## HIST2H3A (Histone H3.2) in Homo sapiens

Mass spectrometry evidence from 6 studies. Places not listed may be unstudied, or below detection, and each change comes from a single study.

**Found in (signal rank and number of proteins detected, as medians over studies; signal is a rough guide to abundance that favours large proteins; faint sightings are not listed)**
* brain microvascular endothelial cells	no. 21 of 4400 (2 studies, 20 to 22)
* ReN-derived astrocytes	no. 22 of 2300 (1 study)

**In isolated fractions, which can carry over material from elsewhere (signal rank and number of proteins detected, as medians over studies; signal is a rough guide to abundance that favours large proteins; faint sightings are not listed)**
* RL95-2 cells, extracellular vesicles	no. 4 of 1400 (1 study)
* A3.01 cells, extracellular vesicles	no. 8 of 770 (1 study)
* brain microvascular endothelial cells, extracellular vesicles	no. 480 of 2900 (1 study)

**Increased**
* extracellular vesicles from human HEK-293T cells | TSPAN3 overexpression vs CD63 overexpression | 3.1x (n=3)